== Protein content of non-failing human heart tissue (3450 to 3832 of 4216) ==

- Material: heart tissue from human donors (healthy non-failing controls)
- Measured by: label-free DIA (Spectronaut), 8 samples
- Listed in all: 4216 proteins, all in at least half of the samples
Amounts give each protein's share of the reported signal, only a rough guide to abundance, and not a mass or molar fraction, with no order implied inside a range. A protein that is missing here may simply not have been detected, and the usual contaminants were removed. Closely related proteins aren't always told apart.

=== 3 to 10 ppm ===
Ig-like domain-containing protein (A0AAG2SXZ4); Alanine--tRNA ligase, mitochondrial (AARS2); Multidrug resistance-associated protein 1 (ABCC1); ATP-binding cassette sub-family C member 9 (ABCC9); ATP-binding cassette sub-family D member 1 (ABCD1); Lysophosphatidylserine lipase ABHD12 (ABHD12); Monoacylglycerol lipase ABHD2 (ABHD2); 1-acylglycerol-3-phosphate O-acyltransferase ABHD5 (ABHD5); Cytosolic acyl coenzyme A thioester hydrolase (ACOT7); Peroxisomal acyl-coenzyme A oxidase 3 (ACOX3); A disintegrin and metalloproteinase with thrombospondin motifs 4 (ADAMTS4); Uncharacterized aarF domain-containing protein kinase 5 (ADCK5); Adhesion G protein-coupled receptor E5 (ADGRE5); Adipogenesis regulatory factor (ADIRF); ADP-dependent glucokinase (ADPGK); Ferroptosis suppressor protein 1 (AIFM2); A-kinase anchor protein 7 isoform gamma (AKAP7); CD166 antigen (ALCAM); Dol-P-Man:Man(7)GlcNAc(2)-PP-Dol alpha-1,6-mannosyltransferase (ALG12); Anthrax toxin receptor 2 (ANTXR2); Apoptosis inhibitor 5 (API5); Rho guanine nucleotide exchange factor 12 (ARHGEF12); Rho guanine nucleotide exchange factor 17 (ARHGEF17); cAMP-regulated phosphoprotein 19 (ARPP19).
Histone chaperone ASF1A (ASF1A); Argininosuccinate lyase (ASL); Ubiquitin-like-conjugating enzyme ATG3 (ATG3); Ubiquitin-like modifier-activating enzyme ATG7 (ATG7); Copper transport protein ATOX1 (ATOX1); Endoplasmic reticulum transmembrane helix translocase (ATP13A1); Attractin (ATRN); Ataxin-2 (ATXN2); BAG family molecular chaperone regulator 5 (BAG5); Bcl-2-like protein 1 (BCL2L1); Bcl-2-like protein 13 (BCL2L13); BCL2/adenovirus E1B 19 kDa protein-interacting protein 3 (BNIP3); Bisphosphoglycerate mutase (BPGM); Lys-63-specific deubiquitinase BRCC36 (BRCC3); Protein BUD31 homolog (BUD31); Uncharacterized protein C1orf198 (C1orf198); Complement C1s subcomponent (C1S); Protein C3orf33 (C3orf33); Cell adhesion molecule 3 (CADM3); Calcium-binding and coiled-coil domain-containing protein 1 (CALCOCO1); Calcium/calmodulin-dependent protein kinase type II subunit gamma (CAMK2G); Macrophage-capping protein (CAPG); Peripheral plasma membrane protein CASK (CASK); Caspase-3 (CASP3).
Chromobox protein homolog 1 (CBX1); Chromobox protein homolog 5 (CBX5); Cell cycle and apoptosis regulator protein 2 (CCAR2); Coiled-coil domain-containing protein 22 (CCDC22); Coiled-coil domain-containing protein 6 (CCDC6); ADP-ribosyl cyclase/cyclic ADP-ribose hydrolase 1 (CD38); CD5 antigen-like (CD5L); Ubiquitin-conjugating enzyme E2 R1 (CDC34); CUGBP Elav-like family member 2 (CELF2); Centromere protein V (CENPV); Centrin-2 (CETN2); Cilia- and flagella-associated protein 20 (CFAP20); Chromodomain-helicase-DNA-binding protein 4 (CHD4); Charged multivesicular body protein 4a (CHMP4A); H(+)/Cl(-) exchange transporter 4 (CLCN4); Calponin-2 (CNN2); Cytochrome c oxidase assembly factor 5 (COA5); COMM domain-containing protein 9 (COMMD9); Coatomer subunit epsilon (COPE); Cytoplasmic polyadenylation element-binding protein 4 (CPEB4); Carboxypeptidase N catalytic chain (CPN1); C-terminal-binding protein 2 (CTBP2); Beta-catenin-like protein 1 (CTNNBL1); Cathepsin S (CTSS).
Cytochrome b-245 chaperone 1 (CYBC1); Cytoplasmic FMR1-interacting protein 2 (CYFIP2); Ubiquitin carboxyl-terminal hydrolase CYLD (CYLD); Serine/threonine-protein kinase DCLK1 (DCLK1); DCN1-like protein 1 (DCUN1D1); Triacylglycerol hydrolase DDHD2 (DDHD2); Probable ATP-dependent RNA helicase DDX46 (DDX46); Sphingolipid delta(4)-desaturase DES1 (DEGS1); Deoxyribose-phosphate aldolase (DERA); Dickkopf-related protein 3 (DKK3); Distal membrane-arm assembly complex protein 2 (DMAC2); DnaJ homolog subfamily B member 2 (DNAJB2); DnaJ homolog subfamily C member 13 (DNAJC13); DnaJ homolog subfamily C member 5 (DNAJC5); Dynamin-3 (DNM3); Dedicator of cytokinesis protein 1 (DOCK1); Dedicator of cytokinesis protein 5 (DOCK5); Dedicator of cytokinesis protein 9 (DOCK9); UDP-N-acetylglucosamine--dolichyl-phosphate N-acetylglucosaminephosphotransferase (DPAGT1); Cytoplasmic dynein 1 intermediate chain 1 (DYNC1I1); Eukaryotic translation elongation factor 1 epsilon-1 (EEF1E1); EF-hand domain-containing protein D1 (EFHD1); Elongation factor-like GTPase 1 (EFL1); EH domain-binding protein 1-like protein 1 (EHBP1L1).
Translation initiation factor eIF2B subunit beta (EIF2B2); Translation initiation factor eIF2B subunit epsilon (EIF2B5); Eukaryotic translation initiation factor 4E type 2 (EIF4E2); Engulfment and cell motility protein 2 (ELMO2); Elongator complex protein 1 (ELP1); Bis(5'-adenosyl)-triphosphatase ENPP4 (ENPP4); Epidermal growth factor receptor substrate 15-like 1 (EPS15L1); Endoplasmic reticulum lectin 1 (ERLEC1); Protein NOXP20 (FAM114A1); Protein FAM98C (FAM98C); FAST kinase domain-containing protein 2, mitochondrial (FASTKD2); F-box/WD repeat-containing protein 11 (FBXW11); IgG receptor FcRn large subunit p51 (FCGRT); Fibroblast growth factor 2 (FGF2); Fibromodulin (FMOD); Focadhesin (FOCAD); Folylpolyglutamate synthase, mitochondrial (FPGS); Alpha-ketoglutarate-dependent dioxygenase FTO (FTO); Plasma alpha-L-fucosidase (FUCA2); UDP-glucose 4-epimerase (GALE); N-acetylgalactosamine kinase (GALK2); Galactose-1-phosphate uridylyltransferase (GALT); Growth arrest-specific protein 7 (GAS7); Golgi-specific brefeldin A-resistance guanine nucleotide exchange factor 1 (GBF1).
Glycerophosphodiester phosphodiesterase 1 (GDE1); Geranylgeranyl pyrophosphate synthase (GGPS1); GRB10-interacting GYF protein 2 (GIGYF2); GTPase IMAP family member 5 (GIMAP5); Glycolipid transfer protein (GLTP); GDP-mannose 4,6 dehydratase (GMDS); GMP synthase [glutamine-hydrolyzing] (GMPS); Guanine nucleotide-binding protein subunit beta-5 (GNB5); Golgin subfamily A member 4 (GOLGA4); Gephyrin (GPHN); Golgi pH regulator A (GPR89A/GPR89B); Guanylate cyclase soluble subunit alpha-1 (GUCY1A1); Guanylate cyclase soluble subunit beta-1 (GUCY1B1); Translation factor GUF1, mitochondrial (GUF1); Hemicentin-2 (HMCN2); Homer protein homolog 2 (HOMER2); Hyaluronidase-2 (HYAL2); Hyccin (HYCC1); Huntingtin-interacting protein K (HYPK); Gamma-interferon-inducible protein 16 (IFI16); Immunoglobulin-binding protein 1 (IGBP1); Insulin-like growth factor 2 (IGF2); Immunoglobulin heavy variable 1-18 (IGHV1-18); Protein Red (IK).
Protein IMPACT (IMPACT); Interferon regulatory factor 6 (IRF6); E3 ubiquitin-protein ligase Itchy homolog (ITCH); Integrin beta-4 (ITGB4); Inter-alpha-trypsin inhibitor heavy chain H3 (ITIH3); Inositol 1,4,5-trisphosphate-gated calcium channel ITPR1 (ITPR1); Inositol 1,4,5-trisphosphate receptor-interacting protein (ITPRIP); Bifunctional arginine demethylase and lysyl-hydroxylase JMJD6 (JMJD6); Kinase D-interacting substrate of 220 kDa (KIDINS220); Kelch-like protein 22 (KLHL22); Trans-3-hydroxy-L-proline dehydratase (L3HYPDH); Neutrophil gelatinase-associated lipocalin (LCN2); Galectin-7 (LGALS7); Lysophospholipid acyltransferase LPCAT4 (LPCAT4); U6 snRNA-associated Sm-like protein LSm1 (LSM1); Lymphocyte-specific protein 1 (LSP1); Microtubule-associated protein 1S (MAP1S); Methionine--tRNA ligase, mitochondrial (MARS2); Mitochondrial antiviral-signaling protein (MAVS); Calcium uniporter protein, mitochondrial (MCU); Meteorin-like protein (METRNL); Mitochondrial fission factor (MFF); Uroporphyrinogen-III synthase (Mgu); Transport and Golgi organization protein 1 homolog (MIA3).
[F-actin]-monooxygenase MICAL3 (MICAL3); Ubiquitin carboxyl-terminal hydrolase MINDY-1 (MINDY1); GATOR2 complex protein MIOS (MIOS); E3 ubiquitin-protein ligase makorin-2 (MKRN2); Matrix metalloproteinase-28 (MMP28); MMS19 nucleotide excision repair protein homolog (MMS19); Molybdenum cofactor biosynthesis protein 1 (MOCS1); MAGUK p55 subfamily member 2 (MPP2); Mpv17-like protein 2 (MPV17L2); Methylthioribose-1-phosphate isomerase (MRI1); Large ribosomal subunit protein mL49 (MRPL49); Methionyl-tRNA formyltransferase, mitochondrial (MTFMT); 5-formyltetrahydrofolate cyclo-ligase (MTHFS); Exosome RNA helicase MTR4 (MTREX); Metaxin-3 (MTX3); Diphosphomevalonate decarboxylase (MVD); Matrix-remodeling-associated protein 7 (MXRA7); E3 ubiquitin-protein ligase MYCBP2 (MYCBP2); Unconventional myosin-VI (MYO6); NCK-interacting protein with SH3 domain (NCKIPSD); NADH dehydrogenase [ubiquinone] 1 alpha subcomplex assembly factor 8 (NDUFAF8); Ribosome quality control complex subunit NEMF (NEMF); Nuclear factor 1 B-type (NFIB); Nuclear factor 1 C-type (NFIC).
Nuclear factor NF-kappa-B p105 subunit (NFKB1); Na(+)/H(+) exchange regulatory cofactor NHE-RF1 (NHERF1); Protein Niban 2 (NIBAN2); NF-kappa-B inhibitor-interacting Ras-like protein 2 (NKIRAS2); Nicotinamide/nicotinic acid mononucleotide adenylyltransferase 1 (NMNAT1); Nicotinamide N-methyltransferase (NNMT); Nucleolar protein 58 (NOP58); Nardilysin (NRDC); Paralemmin-1 (PALM); PRKC apoptosis WT1 regulator protein (PAWR); Protein PBDC1 (PBDC1); Phenazine biosynthesis-like domain-containing protein (PBLD); Pre-B-cell leukemia transcription factor-interacting protein 1 (PBXIP1); Protocadherin-1 (PCDH1); Pericentriolar material 1 protein (PCM1); PEST proteolytic signal-containing nuclear protein (PCNP); Programmed cell death protein 4 (PDCD4); Prefoldin subunit 5 (PFDN5); CDP-diacylglycerol--glycerol-3-phosphate 3-phosphatidyltransferase, mitochondrial (PGS1); Phosphorylase b kinase gamma catalytic chain, liver/testis isoform (PHKG2); Pleckstrin homology-like domain family B member 2 (PHLDB2); 5-phosphohydroxy-L-lysine phospho-lyase (PHYKPL); Peptidase inhibitor 16 (PI16); Phosphatidylinositol 4-kinase type 2-alpha (PI4K2A).
Phosphatidylinositol 4-kinase alpha (PI4KA); PRKCA-binding protein (PICK1); Plakophilin-4 (PKP4); Pleckstrin homology domain-containing family A member 7 (PLEKHA7); Perilipin-5 (PLIN5); Phospholipid phosphatase 1 (PLPP1); Phospholipid scramblase 1 (PLSCR1); Pinin (PNN); DNA-directed RNA polymerase II subunit RPB2 (POLR2B); DNA-directed RNA polymerases I, II, and III subunit RPABC3 (POLR2H); Serum paraoxonase/arylesterase 1 (PON1); Protein phosphatase 1 regulatory subunit 3D (PPP1R3D); Protein kinase C delta type (PRKCD); Proline dehydrogenase 1, mitochondrial (PRODH); U4/U6 small nuclear ribonucleoprotein Prp4 (PRPF4); Phosphoribosyl pyrophosphate synthase-associated protein 1 (PRPSAP1); Exopolyphosphatase PRUNE1 (PRUNE1); Prostamide/prostaglandin F synthase (PRXL2B); 26S proteasome non-ATPase regulatory subunit 5 (PSMD5); Phosphatidylinositol 3,4,5-trisphosphate 3-phosphatase and dual-specificity protein phosphatase PTEN (PTEN); Protein tyrosine phosphatase type IVA 2 (PTP4A2); Protein tyrosine phosphatase type IVA 3 (PTP4A3); Tyrosine-protein phosphatase non-receptor type 23 (PTPN23); Receptor-type tyrosine-protein phosphatase gamma (PTPRG).
Putative peptidyl-tRNA hydrolase PTRHD1 (PTRHD1); Glycogen phosphorylase, liver form (PYGL); Partner of Y14 and mago (PYM1); Pyridine nucleotide-disulfide oxidoreductase domain-containing protein 2 (PYROXD2); Pregnancy zone protein (PZP); Uncharacterized protein FLJ45252 (Q6ZSR9); Glutamyl-tRNA(Gln) amidotransferase subunit A, mitochondrial (QRSL1); Rab11 family-interacting protein 5 (RAB11FIP5); Ras-related protein Rab-22A (RAB22A); Ras-related protein Rab-28 (RAB28); Ras-related protein Rab-7L1 (RAB29); Ras-related protein Rab-4B (RAB4B); Ras-related protein Rab-8B (RAB8B); Rab GTPase-binding effector protein 1 (RABEP1); Ras-related C3 botulinum toxin substrate 2 (RAC2); Double-strand-break repair protein rad21 homolog (RAD21); Ral GTPase-activating protein subunit beta (RALGAPB); RNA-binding protein 12 (RBM12); Regulator of chromosome condensation (RCC1); Protein RCC2 (RCC2); All-trans-retinol 13,14-reductase (RETSAT); Raftlin (RFTN1); Rapamycin-insensitive companion of mTOR (RICTOR); Eosinophil cationic protein (RNASE3).
E3 ubiquitin-protein ligase RNF170 (RNF170); mRNA cap guanine-N(7) methyltransferase (RNMT); Protein XRP2 (RP2); Replication protein A 14 kDa subunit (RPA3); Ribosome production factor 2 homolog (RPF2); Regulatory-associated protein of mTOR (RPTOR); RUS family member 1 (RUSF1); Somatomedin-B and thrombospondin type-1 domain-containing protein (SBSPON); Secretory carrier-associated membrane protein 1 (SCAMP1); Stromal cell-derived factor 2 (SDF2); Stromal cell-derived factor 2-like protein 1 (SDF2L1); Signal peptidase complex catalytic subunit SEC11C (SEC11C); Translocation protein SEC63 homolog (SEC63); Selenoprotein F (SELENOF); Selenoprotein P (SELENOP); Septin-5 (SEPTIN5); Plasma serine protease inhibitor (SERPINA5); Alpha-2-antiplasmin (SERPINF2); Actin-histidine N-methyltransferase (SETD3); N-sulphoglucosamine sulphohydrolase (SGSH); Serine hydroxymethyltransferase, cytosolic (SHMT1); Sigma non-opioid intracellular receptor 1 (SIGMAR1); Signal-induced proliferation-associated 1-like protein 2 (SIPA1L2); NAD-dependent protein deacetylase sirtuin-2 (SIRT2).
Superkiller complex protein 2 (SKIC2); Superkiller complex protein 3 (SKIC3); Solute carrier family 15 member 4 (SLC15A4); Excitatory amino acid transporter 1 (SLC1A3); Solute carrier family 25 member 32 (SLC25A32); Solute carrier family 25 member 44 (SLC25A44); Solute carrier family 2, facilitated glucose transporter member 14 (SLC2A14); Amino acid transporter heavy chain SLC3A2 (SLC3A2); Solute carrier family 67 member A1 (SLC67A1); SAFB-like transcription modulator (SLTM); Mothers against decapentaplegic homolog 2 (SMAD2); SWI/SNF-related matrix-associated actin-dependent regulator of chromatin subfamily A member 2 (SMARCA2); SWI/SNF complex subunit SMARCC2 (SMARCC2); Small integral membrane protein 12 (SMIM12); WD40 repeat-containing protein SMU1 (SMU1); Synaptosomal-associated protein 29 (SNAP29); SNW domain-containing protein 1 (SNW1); A-kinase anchor protein SPHKAP (SPHKAP); Protein spinster homolog 1 (SPNS1); Secreted phosphoprotein 24 (SPP2); SPRY domain-containing protein 7 (SPRYD7); Signal recognition particle subunit SRP68 (SRP68); Serine racemase (SRR); Serine/arginine repetitive matrix protein 2 (SRRM2).
Serine/arginine-rich splicing factor 9 (SRSF9); Protein phosphatase Slingshot homolog 3 (SSH3); FACT complex subunit SSRP1 (SSRP1); CMP-N-acetylneuraminate-beta-galactosamide-alpha-2,3-sialyltransferase 1 (ST3GAL1); Signal transducer and activator of transcription 5B (STAT5B); Stromal interaction molecule 1 (STIM1); STE20/SPS1-related proline-alanine-rich protein kinase (STK39); Syntaxin-12 (STX12); Syntaxin-8 (STX8); Inactive C-alpha-formylglycine-generating enzyme 2 (SUMF2); Small VCP/p97-interacting protein (SVIP); Synapse-associated protein 1 (SYAP1); Antigen peptide transporter 2 (TAP2); Serine/threonine-protein kinase TBK1 (TBK1); Dimethyladenosine transferase 2, mitochondrial (TFB2M); Acyl-coenzyme A thioesterase THEM4 (THEM4); THUMP domain-containing protein 1 (THUMPD1); Cytotoxic granule associated RNA binding protein TIA1 (TIA1); Metalloproteinase inhibitor 1 (TIMP1); TLC domain-containing protein 4 (TLCD4); Transmembrane emp24 domain-containing protein 1 (TMED1); Transmembrane emp24 domain-containing protein 5 (TMED5); Transmembrane protein 160 (TMEM160); Transmembrane protein 231 (TMEM231).
DGAT1/2-independent enzyme synthesizing storage lipids (TMEM68); Tumor necrosis factor alpha-induced protein 2 (TNFAIP2); 182 kDa tankyrase-1-binding protein (TNKS1BP1); Mitochondrial import receptor subunit TOM22 homolog (TOMM22); Mitochondrial import receptor subunit TOM34 (TOMM34); Torsin-1A (TOR1A); Tumor protein D53 (TPD52L1); Nucleoprotein TPR (TPR); TRAF-type zinc finger domain-containing protein 1 (TRAFD1); Trafficking protein particle complex subunit 10 (TRAPPC10); Trafficking protein particle complex subunit 2 (TRAPPC2/TRAPPC2B); E3 ubiquitin-protein ligase TRIM63 (TRIM63); Thyroid receptor-interacting protein 6 (TRIP6); Multifunctional methyltransferase subunit TRM112-like protein (TRMT112); tRNA (adenine(58)-N(1))-methyltransferase, mitochondrial (TRMT61B); CCA tRNA nucleotidyltransferase 1, mitochondrial (TRNT1); Tubulin alpha-1C chain (TUBA1C); Gamma-tubulin complex component 3 (TUBGCP3); Thioredoxin domain-containing protein 15 (TXNDC15); Thymidine phosphorylase (TYMP); Uveal autoantigen with coiled-coil domains and ankyrin repeats (UACA); Ubiquitin conjugation factor E4 A (UBE4A); Ubiquitin conjugation factor E4 B (UBE4B); UBX domain-containing protein 4 (UBXN4).
Uridine-cytidine kinase-like 1 (UCKL1); Ubiquitin-conjugating enzyme E2 variant 3 (UEVLD); Ufm1-specific protease 2 (UFSP2); Uroporphyrinogen decarboxylase (UROD); Ubiquitin carboxyl-terminal hydrolase 2 (USP2); Vesicle-associated membrane protein 5 (VAMP5); Vascular endothelial growth factor B (VEGFB); Vacuolar protein sorting-associated protein 18 homolog (VPS18); Vacuolar protein sorting-associated protein 28 homolog (VPS28); Vacuolar protein sorting-associated protein 33A (VPS33A); Vacuolar protein sorting-associated protein 51 homolog (VPS51); Vacuolar protein sorting-associated protein 53 homolog (VPS53); Vesicle transport through interaction with t-SNAREs homolog 1A (VTI1A); Tryptophan--tRNA ligase, mitochondrial (WARS2); WASH complex subunit 2A (WASHC2A/WASHC2C); Protein Wnt-9b (WNT9B); ATPase WRNIP1 (WRNIP1); Exportin-7 (XPO7); Solute carrier family 53 member 1 (XPR1); 5'-3' exoribonuclease 2 (XRN2); YTH domain-containing protein 1 (YTHDC1); YTH domain-containing family protein 3 (YTHDF3); Zinc finger RNA-binding protein (ZFR).